Homo sapiens FAXC Failed axon connections homolog

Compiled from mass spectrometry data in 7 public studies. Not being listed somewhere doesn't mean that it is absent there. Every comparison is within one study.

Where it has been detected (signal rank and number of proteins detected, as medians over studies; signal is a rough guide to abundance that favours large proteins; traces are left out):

iPSC-derived dopaminergic neurons	no. 4000 of 8800 (1 study)
iPSC-derived neurons	no. 4000 of 7600 (2 studies, 2400 to 5500)

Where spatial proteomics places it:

mitochondrion (UniProt gives membrane)	NCI-H1975 cells, NCI-H2009 cells, NCI-H727 cells

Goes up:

day 14 of neuronal differentiation vs undifferentiated iPSCs [human KOLF2.1J iPSCs differentiated into neurons in culture]: quantified only in day 14 (n=5)
day 21 of neuronal differentiation vs undifferentiated iPSCs [human KOLF2.1J iPSCs differentiated into neurons in culture]: quantified only in day 21 (n=5)
day 28 of neuronal differentiation vs undifferentiated iPSCs [human KOLF2.1J iPSCs differentiated into neurons in culture]: quantified only in day 28 (n=5)
ALKAL2 with lorlatinib vs ALKAL2 alone, 24 h [human NB1 neuroblastoma cells]: 1.4x (n=2)
differentiation for 10 days vs undifferentiated, wild type [human SH-SY5Y neuroblastoma cells]: quantified only in WT differentiated 10 (n=3)